Title: PA4577 – Uncharacterized protein in Pseudomonas aeruginosa [Q9HVK7]

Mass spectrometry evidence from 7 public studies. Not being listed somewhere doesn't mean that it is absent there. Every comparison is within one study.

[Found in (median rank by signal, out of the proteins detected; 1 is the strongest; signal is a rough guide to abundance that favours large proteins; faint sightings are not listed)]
- cultured cells	#1500 of 2800 (6 studies, 1200 to 2500)

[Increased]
- Pseudomonas aeruginosa PAO1 cells; 10 µM D3 vs DMSO: 3.4-fold (n=4)

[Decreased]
- Pseudomonas aeruginosa clinical isolate LESB58 grown in cation-adjusted Mueller-Hinton broth; piperacillin (4 h) vs untreated 4 h control: 2.1-fold (n=4)